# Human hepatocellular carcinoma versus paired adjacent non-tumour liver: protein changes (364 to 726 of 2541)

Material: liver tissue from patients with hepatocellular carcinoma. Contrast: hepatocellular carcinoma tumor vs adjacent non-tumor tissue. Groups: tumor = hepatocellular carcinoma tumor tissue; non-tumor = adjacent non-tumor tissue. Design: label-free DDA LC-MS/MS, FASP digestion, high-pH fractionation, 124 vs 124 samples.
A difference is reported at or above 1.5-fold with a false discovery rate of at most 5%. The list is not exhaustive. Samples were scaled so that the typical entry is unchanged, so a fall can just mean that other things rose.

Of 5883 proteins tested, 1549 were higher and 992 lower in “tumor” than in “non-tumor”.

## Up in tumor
Symbol	Protein name	Fold change
GALNT1	Polypeptide N-acetylgalactosaminyltransferase 1	3.3-fold
PTK7	Inactive tyrosine-protein kinase 7	3.3-fold
WDR55	WD repeat-containing protein 55	3.3-fold
RRM1	Ribonucleoside-diphosphate reductase large subunit	3.3-fold
LGALS3	Galectin-3	3.3-fold
MAP1B	Microtubule-associated protein 1B	3.3-fold
MRPL37	Large ribosomal subunit protein mL37	3.3-fold
CTNNBL1	Beta-catenin-like protein 1	3.3-fold
AGRN	Agrin	3.3-fold
DDX20	Probable ATP-dependent RNA helicase DDX20	3.3-fold
PARP4	Protein mono-ADP-ribosyltransferase PARP4	3.3-fold
FABP5	Fatty acid-binding protein 5	3.3-fold
ERMP1	Endoplasmic reticulum metallopeptidase 1	3.3-fold
EXOSC10	Exosome complex component 10	3.3-fold
IRF2BP1	Interferon regulatory factor 2-binding protein 1	3.2-fold
POP1	Ribonucleases P/MRP protein subunit POP1	3.2-fold
SLC35B2	Adenosine 3'-phospho 5'-phosphosulfate transporter 1	3.2-fold
CPM	Carboxypeptidase M	3.2-fold
BPNT2	Golgi-resident adenosine 3',5'-bisphosphate 3'-phosphatase	3.2-fold
MDK	Midkine	3.2-fold
SMARCB1	SWI/SNF-related matrix-associated actin-dependent regulator of chromatin subfamily B member 1	3.2-fold
PUS1	Pseudouridylate synthase 1 homolog	3.2-fold
ROBO1	Roundabout homolog 1	3.2-fold
CPSF3	Cleavage and polyadenylation specificity factor subunit 3	3.2-fold
PAK1IP1	p21-activated protein kinase-interacting protein 1	3.2-fold
WBP11	WW domain-binding protein 11	3.2-fold
TP53BP1	TP53-binding protein 1	3.2-fold
RNMT	mRNA cap guanine-N(7) methyltransferase	3.2-fold
MRPL15	Large ribosomal subunit protein uL15m	3.2-fold
IDUA	Alpha-L-iduronidase	3.2-fold
CDKAL1	Threonylcarbamoyladenosine tRNA methylthiotransferase	3.2-fold
PAK1	Serine/threonine-protein kinase PAK 1	3.2-fold
COG1	Conserved oligomeric Golgi complex subunit 1	3.2-fold
REPIN1	DNA-binding protein REPIN1	3.2-fold
INTS7	Integrator complex subunit 7	3.2-fold
DIS3	Exosome complex exonuclease RRP44	3.2-fold
MRPS33	Small ribosomal subunit protein mS33	3.2-fold
FAM91A1	Protein FAM91A1	3.2-fold
RNF20	E3 ubiquitin-protein ligase BRE1A	3.2-fold
GSDME	Gasdermin-E	3.2-fold
DIS3L2	DIS3-like exonuclease 2	3.2-fold
CHERP	Calcium homeostasis endoplasmic reticulum protein	3.2-fold
COG7	Conserved oligomeric Golgi complex subunit 7	3.2-fold
KIF3B	Kinesin-like protein KIF3B	3.1-fold
ZRANB2	Zinc finger Ran-binding domain-containing protein 2	3.1-fold
MRPL3	Large ribosomal subunit protein uL3m	3.1-fold
SHC1	SHC-transforming protein 1	3.1-fold
SEPTIN5	Septin-5	3.1-fold
RARRES2	Retinoic acid receptor responder protein 2	3.1-fold
RIOX2	Ribosomal oxygenase 2	3.1-fold
MCMBP	Mini-chromosome maintenance complex-binding protein	3.1-fold
METTL1	tRNA (guanine-N(7)-)-methyltransferase	3.1-fold
FUS	RNA-binding protein FUS	3.1-fold
SMN1	Survival motor neuron protein	3.1-fold
NDRG3	Protein NDRG3	3.1-fold
TRMT61A	tRNA (adenine(58)-N(1))-methyltransferase catalytic subunit TRMT61A	3.1-fold
PSPH	Phosphoserine phosphatase	3.1-fold
IRF6	Interferon regulatory factor 6	3.1-fold
LARP1	La-related protein 1	3.1-fold
FBLN2	Fibulin-2	3.1-fold
NOP9	Nucleolar protein 9	3.1-fold
RBM42	RNA-binding protein 42	3.1-fold
NELFA	Negative elongation factor A	3.1-fold
UBE4B	Ubiquitin conjugation factor E4 B	3.1-fold
RCC2	Protein RCC2	3.1-fold
PPM1G	Protein phosphatase 1G	3.1-fold
DDX18	ATP-dependent RNA helicase DDX18	3.1-fold
FNDC3B	Fibronectin type III domain-containing protein 3B	3.1-fold
MRPL47	Large ribosomal subunit protein uL29m	3.1-fold
ZFAND1	AN1-type zinc finger protein 1	3.1-fold
NCSTN	Nicastrin	3.1-fold
CHLSN	Protein cholesin	3.1-fold
PCNA	Proliferating cell nuclear antigen	3.1-fold
AP1G2	AP-1 complex subunit gamma-like 2	3-fold
EEF1A2	Elongation factor 1-alpha 2	3-fold
MRPL45	Large ribosomal subunit protein mL45	3-fold
MTHFD1L	Monofunctional C1-tetrahydrofolate synthase, mitochondrial	3-fold
RPF2	Ribosome production factor 2 homolog	3-fold
PDLIM3	PDZ and LIM domain protein 3	3-fold
PELP1	Proline-, glutamic acid- and leucine-rich protein 1	3-fold
DDX5	Probable ATP-dependent RNA helicase DDX5	3-fold
PI4KB	Phosphatidylinositol 4-kinase beta	3-fold
UBTF	Nucleolar transcription factor 1	3-fold
FNBP1L	Formin-binding protein 1-like	3-fold
WDR11	WD repeat-containing protein 11	3-fold
EIF2D	Eukaryotic translation initiation factor 2D	3-fold
PUF60	Poly(U)-binding-splicing factor PUF60	3-fold
DOP1B	Protein DOP1B	3-fold
CPSF1	Cleavage and polyadenylation specificity factor subunit 1	3-fold
HARS2	Histidine--tRNA ligase, mitochondrial	3-fold
TP53I3	Quinone oxidoreductase PIG3	3-fold
HAT1	Histone acetyltransferase type B catalytic subunit	3-fold
MRPS30	Large ribosomal subunit protein mL65	3-fold
SLC12A2	Solute carrier family 12 member 2	3-fold
NOP2	28S rRNA (cytosine(4447)-C(5))-methyltransferase	3-fold
SMARCC2	SWI/SNF complex subunit SMARCC2	3-fold
PLOD1	Procollagen-lysine,2-oxoglutarate 5-dioxygenase 1	3-fold
FKBP9	Peptidyl-prolyl cis-trans isomerase FKBP9	3-fold
NAA25	N-alpha-acetyltransferase 25, NatB auxiliary subunit	3-fold
ARHGAP12	Rho GTPase-activating protein 12	3-fold
MRPL38	Large ribosomal subunit protein mL38	3-fold
TCERG1	Transcription elongation regulator 1	3-fold
PES1	Pescadillo homolog	3-fold
CDHR5	Cadherin-related family member 5	3-fold
GADD45GIP1	Large ribosomal subunit protein mL64	2.9-fold
GDAP1	Ganglioside-induced differentiation-associated protein 1	2.9-fold
CKAP5	Cytoskeleton-associated protein 5	2.9-fold
PRCC	Proline-rich protein PRCC	2.9-fold
NUP98	Nuclear pore complex protein Nup98-Nup96	2.9-fold
DBR1	Lariat debranching enzyme	2.9-fold
TRIP11	Thyroid receptor-interacting protein 11	2.9-fold
COPG2	Coatomer subunit gamma-2	2.9-fold
DOCK7	Dedicator of cytokinesis protein 7	2.9-fold
FMR1	Fragile X messenger ribonucleoprotein 1	2.9-fold
TM9SF4	Transmembrane 9 superfamily member 4	2.9-fold
SMYD2	N-lysine methyltransferase SMYD2	2.9-fold
MRPS31	Small ribosomal subunit protein mS31	2.9-fold
RBM28	RNA-binding protein 28	2.9-fold
CHD4	Chromodomain-helicase-DNA-binding protein 4	2.9-fold
WAPL	Wings apart-like protein homolog	2.9-fold
VPS18	Vacuolar protein sorting-associated protein 18 homolog	2.9-fold
MRPS18A	Large ribosomal subunit protein mL66	2.9-fold
B4GALT1	Beta-1,4-galactosyltransferase 1	2.9-fold
PNPLA2	Patatin-like phospholipase domain-containing protein 2	2.9-fold
MSH3	DNA mismatch repair protein Msh3	2.9-fold
NBN	Nibrin	2.9-fold
XRN2	5'-3' exoribonuclease 2	2.9-fold
EDC3	Enhancer of mRNA-decapping protein 3	2.9-fold
VPS39	Vam6/Vps39-like protein	2.9-fold
PPME1	Protein phosphatase methylesterase 1	2.9-fold
CD2BP2	CD2 antigen cytoplasmic tail-binding protein 2	2.9-fold
BRAP	BRCA1-associated protein	2.9-fold
GOLPH3L	Golgi phosphoprotein 3-like	2.9-fold
CRTAP	Cartilage-associated protein	2.9-fold
MRPS9	Small ribosomal subunit protein uS9m	2.9-fold
COG4	Conserved oligomeric Golgi complex subunit 4	2.9-fold
PRPF4	U4/U6 small nuclear ribonucleoprotein Prp4	2.9-fold
DUT	Deoxyuridine 5'-triphosphate nucleotidohydrolase, mitochondrial	2.9-fold
HEATR5A	HEAT repeat-containing protein 5A	2.9-fold
DDX46	Probable ATP-dependent RNA helicase DDX46	2.9-fold
DARS2	Aspartate--tRNA ligase, mitochondrial	2.9-fold
PTBP3	Polypyrimidine tract-binding protein 3	2.9-fold
COG3	Conserved oligomeric Golgi complex subunit 3	2.9-fold
CMTR1	Cap-specific mRNA (nucleoside-2'-O-)-methyltransferase 1	2.9-fold
SIN3A	Paired amphipathic helix protein Sin3a	2.9-fold
KIF2A	Kinesin-like protein KIF2A	2.9-fold
KDM1A	Lysine-specific histone demethylase 1A	2.9-fold
NLE1	Notchless protein homolog 1	2.9-fold
SMARCA1	SWI/SNF-related matrix-associated actin-dependent regulator of chromatin subfamily A member 1	2.9-fold
UBR5	E3 ubiquitin-protein ligase UBR5	2.9-fold
RAD21	Double-strand-break repair protein rad21 homolog	2.9-fold
TDRKH	Tudor and KH domain-containing protein	2.8-fold
RBM27	RNA-binding protein 27	2.8-fold
ZNF622	Cytoplasmic 60S subunit biogenesis factor ZNF622	2.8-fold
AAR2	Protein AAR2 homolog	2.8-fold
POU2F1	POU domain, class 2, transcription factor 1	2.8-fold
PRRC2A	Protein PRRC2A	2.8-fold
NPC1	NPC intracellular cholesterol transporter 1	2.8-fold
RNF213	E3 ubiquitin-protein ligase RNF213	2.8-fold
PTPN1	Tyrosine-protein phosphatase non-receptor type 1	2.8-fold
LSG1	Large subunit GTPase 1 homolog	2.8-fold
DDX27	Probable ATP-dependent RNA helicase DDX27	2.8-fold
RPAP3	RNA polymerase II-associated protein 3	2.8-fold
HTATSF1	17S U2 SnRNP complex component HTATSF1	2.8-fold
IPO9	Importin-9	2.8-fold
GEMIN5	Gem-associated protein 5	2.8-fold
PLEKHA1	Pleckstrin homology domain-containing family A member 1	2.8-fold
ATP6V1C1	V-type proton ATPase subunit C 1	2.8-fold
MRPL9	Large ribosomal subunit protein bL9m	2.8-fold
GNS	N-acetylglucosamine-6-sulfatase	2.8-fold
COL15A1	Collagen alpha-1(XV) chain	2.8-fold
ATXN2L	Ataxin-2-like protein	2.8-fold
UNC45A	Protein unc-45 homolog A	2.8-fold
PPP1R10	Serine/threonine-protein phosphatase 1 regulatory subunit 10	2.8-fold
NONO	Non-POU domain-containing octamer-binding protein	2.8-fold
PSPC1	Paraspeckle component 1	2.8-fold
SMAD2	Mothers against decapentaplegic homolog 2	2.8-fold
RBM10	RNA-binding protein 10	2.8-fold
GTF2H1	General transcription factor IIH subunit 1	2.8-fold
RUFY1	RUN and FYVE domain-containing protein 1	2.8-fold
ZPR1	Zinc finger protein ZPR1	2.8-fold
AKAP9	A-kinase anchor protein 9	2.8-fold

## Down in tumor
Symbol	Protein	Fold change
PCK2	Phosphoenolpyruvate carboxykinase [GTP], mitochondrial	4.4-fold
PDK4	[Pyruvate dehydrogenase (acetyl-transferring)] kinase isozyme 4, mitochondrial	4.4-fold
CBR4	3-oxoacyl-[acyl-carrier-protein] reductase	4.3-fold
GBA3	Cytosolic beta-glucosidase	4.3-fold
UGT1A1	UDP-glucuronosyltransferase 1A1	4.3-fold
GCHFR	GTP cyclohydrolase 1 feedback regulatory protein	4.3-fold
LTF	Lactotransferrin	4.3-fold
CYP2C19	Cytochrome P450 2C19	4.3-fold
SMARCD1	SWI/SNF-related matrix-associated actin-dependent regulator of chromatin subfamily D member 1	4.3-fold
PGM1	Phosphoglucomutase-1	4.3-fold
FMO3	Flavin-containing monooxygenase 3	4.3-fold
AGPAT2	1-acyl-sn-glycerol-3-phosphate acyltransferase beta	4.3-fold
ADH7	All-trans-retinol dehydrogenase [NAD(+)] ADH7	4.3-fold
BCKDHA	2-oxoisovalerate dehydrogenase subunit alpha, mitochondrial	4.3-fold
SHPK	Sedoheptulokinase	4.3-fold
ERLIN1	Erlin-1	4.2-fold
CA2	Carbonic anhydrase 2	4.2-fold
NDRG2	Protein NDRG2	4.2-fold
MLYCD	Malonyl-CoA decarboxylase, mitochondrial	4.2-fold
CMBL	Carboxymethylenebutenolidase homolog	4.2-fold
PDLIM2	PDZ and LIM domain protein 2	4.1-fold
CYP4F12	Cytochrome P450 4F12	4.1-fold
AKR1C4	Aldo-keto reductase family 1 member C4	4.1-fold
DHRS1	Dehydrogenase/reductase SDR family member 1	4.1-fold
NDUFA7	NADH dehydrogenase [ubiquinone] 1 alpha subcomplex subunit 7	4.1-fold
OAT	Ornithine aminotransferase, mitochondrial	4.1-fold
AKR1D1	Aldo-keto reductase family 1 member D1	4.1-fold
NQO2	Ribosyldihydronicotinamide dehydrogenase [quinone]	4.1-fold
SLC25A15	Mitochondrial ornithine transporter 1	4.1-fold
SLCO2B1	Solute carrier organic anion transporter family member 2B1	4-fold
SH3PXD2A	SH3 and PX domain-containing protein 2A	4-fold
ADH1C	Alcohol dehydrogenase 1C	4-fold
FAH	Fumarylacetoacetase	4-fold
ACADSB	Short/branched chain specific acyl-CoA dehydrogenase, mitochondrial	4-fold
SLC37A4	Glucose-6-phosphate exchanger SLC37A4	4-fold
NMRK1	Nicotinamide riboside kinase 1	4-fold
AKAP12	A-kinase anchor protein 12	4-fold
BCKDHB	2-oxoisovalerate dehydrogenase subunit beta, mitochondrial	4-fold
EPM2A	Laforin	3.9-fold
COMT	Catechol O-methyltransferase	3.9-fold
PTGR1	Prostaglandin reductase 1	3.9-fold
ACY1	Aminoacylase-1	3.9-fold
SDSL	Serine dehydratase-like	3.9-fold
ADK	Adenosine kinase	3.9-fold
QDPR	Dihydropteridine reductase	3.9-fold
GLYCTK	Glycerate kinase	3.9-fold
TSPAN9	Tetraspanin-9	3.9-fold
ABAT	4-aminobutyrate aminotransferase, mitochondrial	3.9-fold
PEX11G	Peroxisomal membrane protein 11C	3.8-fold
ACSL5	Long-chain-fatty-acid--CoA ligase 5	3.8-fold
DHRS4	Dehydrogenase/reductase SDR family member 4	3.8-fold
OCIAD2	OCIA domain-containing protein 2	3.8-fold
TGM2	Protein-glutamine gamma-glutamyltransferase 2	3.8-fold
HADH	Hydroxyacyl-coenzyme A dehydrogenase, mitochondrial	3.8-fold
KIDINS220	Kinase D-interacting substrate of 220 kDa	3.8-fold
ARG1	Arginase-1	3.8-fold
MAT1A	S-adenosylmethionine synthase isoform type-1	3.8-fold
ACOX2	Peroxisomal acyl-coenzyme A oxidase 2	3.8-fold
ECHS1	Enoyl-CoA hydratase, mitochondrial	3.8-fold
CPS1	Carbamoyl-phosphate synthase [ammonia], mitochondrial	3.8-fold
HBZ	Hemoglobin subunit zeta	3.8-fold
STBD1	Starch-binding domain-containing protein 1	3.8-fold
UGT1A9	UDP-glucuronosyltransferase 1A9	3.8-fold
MPO	Myeloperoxidase	3.8-fold
FUOM	Fucose mutarotase	3.7-fold
ZFP90	Zinc finger protein 90 homolog	3.7-fold
TTPAL	Alpha-tocopherol transfer protein-like	3.7-fold
DPYS	Dihydropyrimidinase	3.7-fold
MTTP	Microsomal triglyceride transfer protein large subunit	3.7-fold
CYP8B1	7-alpha-hydroxycholest-4-en-3-one 12-alpha-hydroxylase	3.7-fold
HERC2	E3 ubiquitin-protein ligase HERC2	3.7-fold
ALAD	Delta-aminolevulinic acid dehydratase	3.7-fold
ABHD14B	Putative protein-lysine deacylase ABHD14B	3.7-fold
CYP2D6	Cytochrome P450 2D6	3.7-fold
CYP3A7	Cytochrome P450 3A7	3.6-fold
GNPNAT1	Glucosamine 6-phosphate N-acetyltransferase	3.6-fold
NIT2	Omega-amidase NIT2	3.6-fold
FBP2	Fructose-1,6-bisphosphatase isozyme 2	3.6-fold
MVK	Mevalonate kinase	3.6-fold
SLC25A20	Mitochondrial carnitine/acylcarnitine carrier protein	3.6-fold
KHK	Ketohexokinase	3.6-fold
UGT2B17	UDP-glucuronosyltransferase 2B17	3.6-fold
HSD17B2	17-beta-hydroxysteroid dehydrogenase type 2	3.6-fold
GCSH	Glycine cleavage system H protein, mitochondrial	3.6-fold
ACAA1	3-ketoacyl-CoA thiolase, peroxisomal	3.6-fold
NDUFB8	NADH dehydrogenase [ubiquinone] 1 beta subcomplex subunit 8, mitochondrial	3.6-fold
SORD	Sorbitol dehydrogenase	3.6-fold
CRYL1	Lambda-crystallin homolog	3.5-fold
GYS1	Glycogen [starch] synthase, muscle	3.5-fold
DBT	Lipoamide acyltransferase component of branched-chain alpha-keto acid dehydrogenase complex, mitochondrial	3.5-fold
CYP3A5	Cytochrome P450 3A5	3.5-fold
SLC2A2	Solute carrier family 2, facilitated glucose transporter member 2	3.5-fold
CYP4V2	Cytochrome P450 4V2	3.5-fold
ACADM	Medium-chain specific acyl-CoA dehydrogenase, mitochondrial	3.5-fold
GBE1	1,4-alpha-glucan-branching enzyme	3.5-fold
SLC35D1	Nucleotide sugar transporter SLC35D1	3.5-fold
BCKDK	Branched-chain alpha-ketoacid dehydrogenase kinase	3.5-fold
SULT2A1	Sulfotransferase 2A1	3.5-fold
ALPL	Alkaline phosphatase, tissue-nonspecific isozyme	3.5-fold
GALT	Galactose-1-phosphate uridylyltransferase	3.5-fold
ACSS2	Acetyl-coenzyme A synthetase, cytoplasmic	3.5-fold
ZBED1	E3 SUMO-protein ligase ZBED1	3.5-fold
SLC25A42	Mitochondrial coenzyme A transporter SLC25A42	3.5-fold
HDAC6	Protein deacetylase HDAC6	3.5-fold
NNMT	Nicotinamide N-methyltransferase	3.5-fold
ACOT13	Acyl-coenzyme A thioesterase 13	3.5-fold
MORF4L1	Mortality factor 4-like protein 1	3.5-fold
GLUD1	Glutamate dehydrogenase 1, mitochondrial	3.4-fold
CDA	Cytidine deaminase	3.4-fold
TTC38	Tetratricopeptide repeat protein 38	3.4-fold
PCTP	Phosphatidylcholine transfer protein	3.4-fold
RDH5	Retinol dehydrogenase 5	3.4-fold
NDUFB7	NADH dehydrogenase [ubiquinone] 1 beta subcomplex subunit 7	3.4-fold
GPHN	Gephyrin	3.4-fold
NAAA	N-acylethanolamine-hydrolyzing acid amidase	3.4-fold
ASL	Argininosuccinate lyase	3.4-fold
C1orf50	Uncharacterized protein C1orf50	3.3-fold
SELENBP1	Methanethiol oxidase	3.3-fold
HAO1	2-Hydroxyacid oxidase 1	3.3-fold
ACSF3	Malonate--CoA ligase ACSF3, mitochondrial	3.3-fold
SFXN5	Sideroflexin-5	3.3-fold
GPAM	Glycerol-3-phosphate acyltransferase 1, mitochondrial	3.3-fold
NDUFA11	NADH dehydrogenase [ubiquinone] 1 alpha subcomplex subunit 11	3.3-fold
SLC27A2	Long-chain fatty acid transport protein 2	3.3-fold
SPRYD4	SPRY domain-containing protein 4	3.3-fold
MOCOS	Molybdenum cofactor sulfurase	3.3-fold
CD163	Scavenger receptor cysteine-rich type 1 protein M130	3.3-fold
LHPP	Phospholysine phosphohistidine inorganic pyrophosphate phosphatase	3.3-fold
RNF25	E3 ubiquitin-protein ligase RNF25	3.3-fold
ABCB11	Bile salt export pump	3.3-fold
FABP1	Fatty acid-binding protein, liver	3.3-fold
GGACT	Gamma-glutamylaminecyclotransferase	3.3-fold
MPDZ	Multiple PDZ domain protein	3.3-fold
RBKS	Ribokinase	3.3-fold
COBLL1	Cordon-bleu protein-like 1	3.3-fold
PLIN1	Perilipin-1	3.3-fold
CES1	Liver carboxylesterase 1	3.3-fold
OIT3	Oncoprotein-induced transcript 3 protein	3.3-fold
HGD	Homogentisate 1,2-dioxygenase	3.2-fold
NAGS	N-acetylglutamate synthase, mitochondrial	3.2-fold
MCEE	Methylmalonyl-CoA epimerase, mitochondrial	3.2-fold
EI24	Etoposide-induced protein 2.4 homolog	3.2-fold
OTC	Ornithine transcarbamylase, mitochondrial	3.2-fold
ACSM2B	Acyl-coenzyme A synthetase ACSM2B, mitochondrial	3.2-fold
GK/GK3	Glycerol kinase	3.2-fold
NDUFB4	NADH dehydrogenase [ubiquinone] 1 beta subcomplex subunit 4	3.2-fold
HPGD	15-hydroxyprostaglandin dehydrogenase [NAD(+)]	3.2-fold
ALDH2	Aldehyde dehydrogenase, mitochondrial	3.2-fold
ABHD6	Monoacylglycerol lipase ABHD6	3.2-fold
SLC22A7	Solute carrier family 22 member 7	3.2-fold
GSTT2B/GSTT2	Glutathione S-transferase theta-2B	3.2-fold
POMGNT1	Protein O-linked-mannose beta-1,2-N-acetylglucosaminyltransferase 1	3.2-fold
IVD	Isovaleryl-CoA dehydrogenase, mitochondrial	3.2-fold
PGM5	Phosphoglucomutase-like protein 5	3.2-fold
BDH1	D-beta-hydroxybutyrate dehydrogenase, mitochondrial	3.1-fold
REEP6	Receptor expression-enhancing protein 6	3.1-fold
MMUT	Methylmalonyl-CoA mutase, mitochondrial	3.1-fold
AGMAT	Guanidino acid hydrolase, mitochondrial	3.1-fold
GOT2	Aspartate aminotransferase, mitochondrial	3.1-fold
ELANE	Neutrophil elastase	3.1-fold
CA14	Carbonic anhydrase 14	3.1-fold
UGT2B4	UDP-glucuronosyltransferase 2B4	3.1-fold
SCP2	Sterol carrier protein 2	3.1-fold
HAL	Histidine ammonia-lyase	3.1-fold
MASP1	Mannan-binding lectin serine protease 1	3.1-fold
PPL	Periplakin	3.1-fold
APCS	Serum amyloid P-component	3.1-fold
RBP5	Retinol-binding protein 5	3.1-fold
SEPSECS	O-phosphoseryl-tRNA(Sec) selenium transferase	3.1-fold
CAVIN2	Caveolae-associated protein 2	3.1-fold
QPRT	Nicotinate-nucleotide pyrophosphorylase [carboxylating]	3-fold
NDUFA9	NADH dehydrogenase [ubiquinone] 1 alpha subcomplex subunit 9, mitochondrial	3-fold
CNEP1R1	Nuclear envelope phosphatase-regulatory subunit 1	3-fold
SIGLEC1	Sialoadhesin	3-fold
HERC1	Probable E3 ubiquitin-protein ligase HERC1	3-fold
GAS2	Growth arrest-specific protein 2	3-fold
DCAF11	DDB1- and CUL4-associated factor 11	3-fold
NAT8	N-acetyltransferase 8	3-fold
UGT2B15	UDP-glucuronosyltransferase 2B15	3-fold
MTARC2	Mitochondrial amidoxime reducing component 2	3-fold
NADK2	NAD kinase 2, mitochondrial	3-fold